**Rattus norvegicus Stard3 – StAR-related lipid transfer protein 3 [Q5U2T5]**

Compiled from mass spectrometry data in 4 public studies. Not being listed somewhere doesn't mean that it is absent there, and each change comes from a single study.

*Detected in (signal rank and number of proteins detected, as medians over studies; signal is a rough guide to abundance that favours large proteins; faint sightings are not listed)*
- INS-1E cells; #3100 of 10000 (1 study)
- NR8383 cells; #3400 of 6000 (1 study)

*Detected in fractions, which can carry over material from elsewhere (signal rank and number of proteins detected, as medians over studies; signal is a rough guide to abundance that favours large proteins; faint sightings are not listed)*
- INS-1E cells, membranes; #1600 of 9300 (1 study)
- INS-1E cells, nucleus; #2400 of 9300 (1 study)

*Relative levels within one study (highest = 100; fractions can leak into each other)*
- fractions of INS-1E cells: membranes 100, nucleus 55, whole 40

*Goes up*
- angiotumoroid (tumor cells plus microvascular fragments) vs tumor cell spheroid — angiotumoroids of primary rat breast tumor cells co-cultured with adipose-derived microvascular fragments in low-attachment culture vs spheroids of primary rat breast tumor cells grown in low-attachment culture — 2.5-fold (n=4)

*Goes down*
- 7-day myotubes vs undifferentiated myoblasts — membrane-enriched fraction of rat L6 myoblast cell line differentiated into myotubes — 1.8-fold (n=3)

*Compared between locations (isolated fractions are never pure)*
- membrane fraction vs total lysate — Rattus norvegicus INS-1E cells — 1.9-fold higher (n=3)